At3g02060, ATP-dependent DNA helicase At3g02060, chloroplastic, Arabidopsis thaliana

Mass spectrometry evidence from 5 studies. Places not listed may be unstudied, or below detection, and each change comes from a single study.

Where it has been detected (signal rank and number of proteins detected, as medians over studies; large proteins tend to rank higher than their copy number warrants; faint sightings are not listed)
• whole plant: rank 4700 of 7500 (2 studies, 2800 to 6600)

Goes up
• seeds of Arabidopsis thaliana accession Col-0 | imbibed (48 h) vs after-ripened seeds, monosomal fraction | quantified only in Col IM mono (n=3)

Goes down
• seeds of Arabidopsis thaliana accession Cvi-0 vs seeds of Arabidopsis thaliana accession Col-0 | Cvi-0 vs Col-0, imbibed seeds, monosomal fraction | 3.8-fold (n=3)
• seeds of Arabidopsis thaliana accession Cvi-0 vs seeds of Arabidopsis thaliana accession Col-0 | Cvi-0 vs Col-0, imbibed seeds, polysomal fraction | 5.4-fold (n=3)
• 12-day-old Arabidopsis thaliana seedlings | snap33-1 mutant vs wild type | 5.9-fold (n=3)
• 15-day-old Arabidopsis thaliana Col-0 seedlings grown on MS agar with 1% sucrose | cycloheximide (24 h) vs no cycloheximide (24 h), wild type | 1.8-fold (n=5)
• Arabidopsis thaliana Col-0 plants | nitrogen starvation vs control with nitrogen | quantified only in control (n=4)
• Arabidopsis thaliana plants | nitrogen starvation vs control with nitrogen, in atg5 knockout | quantified only in atg5 control (n=4)
• Arabidopsis thaliana plants | nitrogen starvation vs control with nitrogen, in atg7 knockout | quantified only in atg7 control (n=4)